Nuclear pore complex protein NUP214 (NUP214), Arabidopsis thaliana

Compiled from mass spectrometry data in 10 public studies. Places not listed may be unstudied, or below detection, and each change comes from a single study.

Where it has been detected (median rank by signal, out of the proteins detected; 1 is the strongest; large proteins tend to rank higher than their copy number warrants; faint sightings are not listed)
cell suspension culture; rank 2500 of 4800 (1 study)
seedling; rank 2700 of 5400 (2 studies, 2300 to 3000)
seed; rank 4400 of 7800 (1 study)
whole plant; rank 6900 of 10000 (1 study)

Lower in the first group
whole seedlings of Arabidopsis thaliana Col-0 grown 3 days in the dark; 72 h white light vs 0 h (etiolated): 2.4-fold (n=3)
whole seedlings of Arabidopsis thaliana Col-0 grown 3 days in the dark; 96 h white light vs 0 h (etiolated): 2-fold (n=3)
Arabidopsis thaliana Col-0 plants; nitrogen starvation vs control with nitrogen: 2.9-fold (n=4)

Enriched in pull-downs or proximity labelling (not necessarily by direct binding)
transgenic Arabidopsis thaliana seedlings expressing TurboID fusions, grown 16 days on 14N or 15N medium; BIN2-YFP-TurboID vs YFP-YFP-TurboID proximity labeling: 3.3-fold (n=2)
streptavidin pull-downs of biotinylated proteins from 4-day-old Arabidopsis thaliana seedlings; PNET1-TurboID pull-down vs wild type: quantified only in PNET1-TurboID (n=2)
streptavidin pull-downs from Arabidopsis thaliana seedlings expressing RGA-TurboID vs streptavidin pull-downs from Arabidopsis thaliana seedlings expressing GFP-TurboID; RGA-TurboID pull-down vs GFP-TurboID control: 2.7-fold (n=3)